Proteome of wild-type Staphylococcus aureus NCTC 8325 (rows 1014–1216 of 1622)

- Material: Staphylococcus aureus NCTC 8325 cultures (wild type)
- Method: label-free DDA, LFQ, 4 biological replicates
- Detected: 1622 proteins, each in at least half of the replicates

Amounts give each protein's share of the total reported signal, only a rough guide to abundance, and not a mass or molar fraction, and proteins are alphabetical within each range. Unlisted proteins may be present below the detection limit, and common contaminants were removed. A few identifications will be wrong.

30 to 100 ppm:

| Gene | Accession | Protein name |
| --- | --- | --- |
| agrB | Q2FWM7 | Accessory gene regulator protein B |
| aroE | Q2FXY1 | Shikimate dehydrogenase (NADP(+)) |
| asd | Q2FYP0 | Aspartate-semialdehyde dehydrogenase |
| dabA | Q2G0W1 | Probable inorganic carbon transporter subunit DabA |
| dapH | Q2FYN7 | 2,3,4,5-tetrahydropyridine-2,6-dicarboxylate N-acetyltransferase |
| dnaB | Q2FXP4 | Replicative helicase loading/DNA remodeling protein DnaB |
| dnaG | Q2FY11 | DNA primase |
| esaA | Q2G188 | Type VII secretion system accessory factor EsaA |
| essG | Q2G178 | Type VII secretion system protein EsaG |
| hlgB | Q2FVK1 | Gamma-hemolysin component B |
| isaB | Q2FUX3 | Immunodominant staphylococcal antigen B |
| isdI | Q2G1J2 | Heme oxygenase (staphylobilin-producing) 2 |
| lacA | Q2G2R4 | Galactose-6-phosphate isomerase subunit LacA |
| lacR | P0A0Q0 | Lactose phosphotransferase system repressor |
| lgt | Q2G044 | Phosphatidylglycerol--prolipoprotein diacylglyceryl transferase |
| ltaS | Q2G093 | Lipoteichoic acid synthase |
| lytH | Q2FXU3 | Probable cell wall amidase LytH |
| lytR | P60611 | Transcriptional regulatory protein LytR |
| mazF | Q2FWI8 | Endoribonuclease MazF |
| mcsB | Q2G0P6 | Protein-arginine kinase |
| mecA | Q2G1U5 | Adapter protein MecA |
| menD | Q2FZL7 | 2-succinyl-5-enolpyruvyl-6-hydroxy-3-cyclohexene-1-carboxylate synthase |
| menE | Q2G2V3 | 2-succinylbenzoate--CoA ligase |
| mgt | Q93Q23 | Monofunctional glycosyltransferase |
| moaA | P69848 | GTP 3',8-cyclase |
| mprF | Q2G2M2 | Phosphatidylglycerol lysyltransferase |
| murQ | Q2G1G6 | N-acetylmuramic acid 6-phosphate etherase |
| nanA | Q2G160 | N-acetylneuraminate lyase |
| nfrA | Q2G0Z5 | NADPH-dependent oxidoreductase |
| nreC | Q2FVM7 | Oxygen regulatory protein NreC |
| prfB | Q2G052 | Peptide chain release factor 2 |
| queE | Q2G1X7 | 7-carboxy-7-deazaguanine synthase |
| queG | Q2FX88 | Epoxyqueuosine reductase |
| recD2 | Q2FXV8 | ATP-dependent RecD-like DNA helicase |
| recG | O50581 | ATP-dependent DNA helicase RecG |
| recX | Q2G2G9 | Regulatory protein RecX |
| rnhC | Q2FZD7 | Ribonuclease HIII |
| rnmV | Q2G0T1 | Ribonuclease M5 |
| rnr | Q2G024 | Ribonuclease R |
| rsmG | Q2FUQ4 | Ribosomal RNA small subunit methyltransferase G |
| SAOUHSC_00013 | Q2G2T4 | AB hydrolase-1 domain-containing protein |
| SAOUHSC_00024 | Q2G2U5 | Lactamase_B domain-containing protein |
| SAOUHSC_00025 | Q2G253 | GRAM_POS_ANCHORING domain-containing protein |
| SAOUHSC_00039 | Q2G1R3 | tRNA-dihydrouridine synthase |
| SAOUHSC_00049 | Q2G1Q4 | AAA_12 domain-containing protein |
| SAOUHSC_00061 | Q2G1P3 | Oleate hydratase |
| SAOUHSC_00067 | Q2G1N9 | L-lactate permease |
| SAOUHSC_00115 | Q2G1K7 | Non-specific protein-tyrosine kinase |
| SAOUHSC_00122 | Q2G1K0 | Capsular polysaccharide biosynthesis protein Cap5I, putative |
| SAOUHSC_00160 | Q2G1G4 | MurR/RpiR family transcriptional regulator |
| SAOUHSC_00162 | Q2G1G2 | Type I restriction enzyme endonuclease subunit |
| SAOUHSC_00190 | Q2G1D5 | GP-PDE domain-containing protein |
| SAOUHSC_00195 | Q2G1D0 | Probable acetyl-CoA acyltransferase |
| SAOUHSC_00196 | Q2G1C9 | enoyl-CoA hydratase |
| SAOUHSC_00211 | Q2G217 | IU_nuc_hydro domain-containing protein |
| SAOUHSC_00296 | Q2G159 | ROK family protein |
| SAOUHSC_00301 | Q2G154 | Abhydrolase_3 domain-containing protein |
| SAOUHSC_00324 | Q2G132 | Ribosomal-protein-serine acetyltransferase, putative |
| SAOUHSC_00367 | Q2G0Z4 | L-cystine uptake protein TcyP |
| SAOUHSC_00370 | Q2G0Z1 | Uncharacterized protein |
| SAOUHSC_00407 | Q2G0W7 | Cytosolic protein |
| SAOUHSC_00408 | Q2G0W6 | Uncharacterized protein |
| SAOUHSC_00437 | Q2G0U0 | Uncharacterized protein |
| SAOUHSC_00439 | Q2G0T8 | HTH gntR-type domain-containing protein |
| SAOUHSC_00441 | Q2G0T6 | N-acetyltransferase domain-containing protein |
| SAOUHSC_00454 | Q2G2X1 | DNA polymerase III subunit delta |
| SAOUHSC_00490 | Q2G0Q6 | 7,8-dihydroneopterin aldolase |
| SAOUHSC_00531 | Q2G0M9 | M20_dimer domain-containing protein |
| SAOUHSC_00577 | Q2G0I8 | Mevalonate kinase |
| SAOUHSC_00578 | Q2G0I7 | Diphosphomevalonate decarboxylase |
| SAOUHSC_00579 | Q2G0I6 | Phosphomevalonate kinase |
| SAOUHSC_00581 | Q2G0I4 | FAD-containing oxidoreductase |
| SAOUHSC_00584 | Q2G0I1 | LXG domain-containing protein |
| SAOUHSC_00607 | Q2G0G2 | Cytosolic protein |
| SAOUHSC_00613 | Q2G0F6 | Iron compound ABC transporter, substrate-binding protein, putative |
| SAOUHSC_00651 | Q2G2E2 | DUF2179 domain-containing protein |
| SAOUHSC_00659 | Q2G0E7 | Uncharacterized protein |
| SAOUHSC_00687 | Q2G0B8 | N-acetyltransferase domain-containing protein |
| SAOUHSC_00696 | Q2G0A9 | Aldo_ket_red domain-containing protein |
| SAOUHSC_00699 | Q2G0A6 | Deoxyribodipyrimidine photolyase, putative |
| SAOUHSC_00705 | Q2G0A0 | Cys-tRNA(Pro)/Cys-tRNA(Cys) deacylase |
| SAOUHSC_00711 | Q2G2T9 | HlyC/CorC family transporter |
| SAOUHSC_00732 | Q2G088 | Amino acid ABC transporter, permease protein, putative |
| SAOUHSC_00763 | Q2G059 | YigZ family protein |
| SAOUHSC_00776 | Q2G050 | Excinuclease ABC, B subunit |
| SAOUHSC_00788 | Q2G038 | Gluconeogenesis factor |
| SAOUHSC_00811 | Q2G016 | N-acetyltransferase domain-containing protein |
| SAOUHSC_00844 | Q2FZZ0 | Lipoprotein |
| SAOUHSC_00862 | Q2FZX3 | DUF1027 domain-containing protein |
| SAOUHSC_00881 | Q2FZV4 | 4HBT domain-containing protein |
| SAOUHSC_00897 | Q2FZU3 | GP-PDE domain-containing protein |
| SAOUHSC_00940 | Q2G201 | CYTH domain-containing protein |
| SAOUHSC_00945 | Q2FZQ5 | Magnesium transporter MgtE |
| SAOUHSC_00973 | Q2FZM7 | Uncharacterized protein |
| SAOUHSC_00976 | Q2FZM4 | Fe/B12 periplasmic-binding domain-containing protein |
| SAOUHSC_00979 | Q2FZM1 | N-acetyltransferase domain-containing protein |
| SAOUHSC_00995 | P0A0M9 | Putative acetyltransferase SAOUHSC_00995 |
| SAOUHSC_00996 | P0A0Q4 | Uncharacterized protein SAOUHSC_00996 |
| SAOUHSC_01005 | Q2FZJ7 | DUF5011 domain-containing protein |
| SAOUHSC_01025 | Q2FZH9 | Uncharacterized protein |
| SAOUHSC_01031 | Q2FZH3 | Cytochrome d ubiquinol oxidase, subunit I, putative |
| SAOUHSC_01069 | Q2FZG1 | SCP-like extracellular protein |
| SAOUHSC_01130 | Q2FZA8 | YfcC family protein |
| SAOUHSC_01134 | Q2FZA5 | DNA-binding protein |
| SAOUHSC_01160 | Q2FZ81 | VOC domain-containing protein |
| SAOUHSC_01190 | Q2FZ61 | Thiamine diphosphokinase |
| SAOUHSC_01245 | Q2G2C9 | Ribosomal_L7Ae domain-containing protein |
| SAOUHSC_01253 | Q2FZ18 | FtsK domain-containing protein |
| SAOUHSC_01258 | Q2FZ13 | DUF3388 domain-containing protein |
| SAOUHSC_01279 | Q2FYZ3 | Hydrolase, alpha/beta fold family domain protein |
| SAOUHSC_01285 | Q2FYY7 | HTH merR-type domain-containing protein |
| SAOUHSC_01292 | Q2FYY1 | DNA-binding protein |
| SAOUHSC_01310 | Q2FYW4 | Cardiolipin synthase |
| SAOUHSC_01354 | Q2G2N5 | Sodium:alanine symporter family protein, putative |
| SAOUHSC_01376 | Q2FYQ9 | SWIM-type domain-containing protein |
| SAOUHSC_01399 | Q2FYN6 | Uncharacterized hydrolase SAOUHSC_01399 |
| SAOUHSC_01427 | Q2FYL3 | Probable CtpA-like serine protease |
| SAOUHSC_01443 | Q2FYJ7 | RNase H type-1 domain-containing protein |
| SAOUHSC_01450 | Q2FYJ4 | Amino acid permease |
| SAOUHSC_01456 | Q2FYI9 | PepSY domain-containing protein |
| SAOUHSC_01459 | Q2FYI7 | DUF4889 domain-containing protein |
| SAOUHSC_01468 | Q2FYH9 | YpoC-like domain-containing protein |
| SAOUHSC_01470 | Q2FYH7 | DnaB_2 domain-containing protein |
| SAOUHSC_01475 | Q2G255 | N-acetyl-alpha-D-glucosaminyl L-malate synthase BshA |
| SAOUHSC_01476 | Q2G254 | MazG domain-containing protein |
| SAOUHSC_01480 | Q2FYH2 | Uncharacterized protein |
| SAOUHSC_01488 | Q2FYG4 | Heptaprenyl pyrophosphate synthase subunit A |
| SAOUHSC_01502 | Q2FYF0 | ATP-dependent DNA helicase RecQ, putative |
| SAOUHSC_01514 | Q2FYE0 | Hypothetical phage protein |
| SAOUHSC_01579 | Q2FWP4 | Hypothetical phage protein |
| SAOUHSC_01592 | Q2FY73 | Transcriptional regulator, Fur, putative |
| SAOUHSC_01649 | Q2FY24 | Rhomboid family protein |
| SAOUHSC_01652 | Q2FY21 | Penicillin-binding protein 3 |
| SAOUHSC_01657 | Q2FY17 | ABC transporter, putative |
| SAOUHSC_01660 | Q2FY14 | GTP cyclohydrolase 1 type 2 homolog |
| SAOUHSC_01665 | Q2FY09 | CBS domain protein |
| SAOUHSC_01692 | Q2G2A1 | CMP/dCMP-type deaminase domain-containing protein |
| SAOUHSC_01709 | Q2FXX1 | Acetyl-CoA carboxylase, biotin carboxylase, putative |
| SAOUHSC_01728 | Q2FXV3 | Bac_luciferase domain-containing protein |
| SAOUHSC_01730 | Q2FXV1 | UPF0337 protein SAOUHSC_01730 |
| SAOUHSC_01734 | Q2FXU8 | AAA domain-containing protein |
| SAOUHSC_01800 | Q2FXN6 | Two-component response regulator, putative |
| SAOUHSC_01813 | Q2FXM2 | CBS domain-containing protein |
| SAOUHSC_01830 | Q2FXK4 | GP-PDE domain-containing protein |
| SAOUHSC_01863 | Q2FXI4 | PepSY domain-containing protein |
| SAOUHSC_01871 | Q2FXH6 | Polysaccharide biosynthesis protein, putative |
| SAOUHSC_01872 | Q2FXH5 | NAD(P)/FAD-dependent oxidoreductase |
| SAOUHSC_02006 | Q2G2V9 | Metal-dependent hydrolase |
| SAOUHSC_02009 | Q2G2H3 | ABC transporter domain-containing protein |
| SAOUHSC_02010 | Q2G2H0 | Uncharacterized protein |
| SAOUHSC_02016 | Q2FX80 | Conserved hypothetical phage protein |
| SAOUHSC_02029 | Q2FX68 | Phi ETA orf 56-like protein |
| SAOUHSC_02043 | Q2FX56 | Phage head protein, putative |
| SAOUHSC_02086 | Q2FX20 | PV83 orf 4-like protein-related protein |
| SAOUHSC_02134 | Q2G234 | Nitric oxide synthase oxygenase |
| SAOUHSC_02258 | Q2FWN0 | Nitroreductase domain-containing protein |
| SAOUHSC_02264 | Q2FWM5 | Accessory gene regulator protein C |
| SAOUHSC_02268 | Q2FWM1 | Sucrose-6-phosphate hydrolase |
| SAOUHSC_02279 | Q2FWL0 | TsaD domain-containing protein |
| SAOUHSC_02298 | Q2FWJ4 | RNA polymerase sigma factor |
| SAOUHSC_02309 | Q2FWI2 | YdbS-like PH domain-containing protein |
| SAOUHSC_02322 | Q2FWG9 | Copper-sensing transcriptional repressor CsoR |
| SAOUHSC_02323 | Q2FWG8 | Cardiolipin synthase |
| SAOUHSC_02357 | Q2FWE2 | Threonylcarbamoyl-AMP synthase |
| SAOUHSC_02382 | Q2FWB6 | DUF393 domain-containing protein |
| SAOUHSC_02388 | Q2FWB0 | HTH arsR-type domain-containing protein |
| SAOUHSC_02397 | Q2FWA1 | ABC transporter, ATP-binding protein, putative |
| SAOUHSC_02523 | Q2FVZ7 | DNA repair/chromosome segregation ATPase |
| SAOUHSC_02525 | Q2FVZ5 | Efflux RND transporter permease subunit |
| SAOUHSC_02529 | Q2FVZ2 | Glyoxalase-like_dom domain-containing protein |
| SAOUHSC_02575 | Q2G1V8 | DUF4870 domain-containing protein |
| SAOUHSC_02581 | Q2FVW0 | DUF1641 domain-containing protein |
| SAOUHSC_02653 | Q2FVP9 | GCN5-related N-acetyltransferase |
| SAOUHSC_02654 | Q2FVP8 | Ferredoxin--NADP reductase |
| SAOUHSC_02660 | Q2FVP2 | Magnesium transporter CorA family protein |
| SAOUHSC_02686 | Q2G1V1 | N-acetyltransferase domain-containing protein |
| SAOUHSC_02689 | Q2G1U9 | Activator of Hsp90 ATPase homologue 1/2-like C-terminal domain-containing protein |
| SAOUHSC_02692 | Q2G285 | Antitoxin |
| SAOUHSC_02694 | Q2FVL7 | Thioredoxin-like_fold domain-containing protein |
| SAOUHSC_02819 | Q2FVB5 | HTH marR-type domain-containing protein |
| SAOUHSC_02830 | Q2FVA3 | D-lactate dehydrogenase |
| SAOUHSC_02886 | Q2FV53 | N-acetyltransferase domain-containing protein |
| SAOUHSC_02899 | Q2FV40 | Amidohydro-rel domain-containing protein |
| SAOUHSC_02906 | Q2FV33 | Uncharacterized protein |
| SAOUHSC_02907 | Q2FV32 | TIGR04197 family type VII secretion effector |
| SAOUHSC_02920 | Q2FV20 | 2-dehydropantoate 2-reductase |
| SAOUHSC_02995 | Q2FUV6 | Flavin_Reduct domain-containing protein |
| SAOUHSC_03027 | Q2FUS4 | PadR domain-containing protein |
| scpA | Q2FY76 | Segregation and condensation protein A |
| secE | P0A0I4 | Protein translocase subunit SecE |
| secY | O08387 | Protein translocase subunit SecY |
| sfnaD | Q2FW70 | D-ornithine--citrate ligase |
| smpB | Q2G023 | SsrA-binding protein |
| spxH | Q2G203 | ClpXP adapter protein SpxH |
| ssaA | Q2FV55 | Staphylococcal secretory antigen SsaA |
| sspP | Q2G2R8 | Staphopain A |
| tagX | O05154 | Putative glycosyltransferase TagX |
| tarJ' | Q2G1C4 | Ribulose-5-phosphate reductase 2 |
| topB | Q2FW03 | DNA topoisomerase 3 |
| trmB | Q2FXI2 | tRNA (guanine-N(7)-)-methyltransferase |
| uppP | Q2G0B4 | Undecaprenyl-diphosphatase |
| xseA | Q2FY46 | Exodeoxyribonuclease 7 large subunit |
| yqeK | Q2G297 | Bis(5'-nucleosyl)-tetraphosphatase, symmetrical |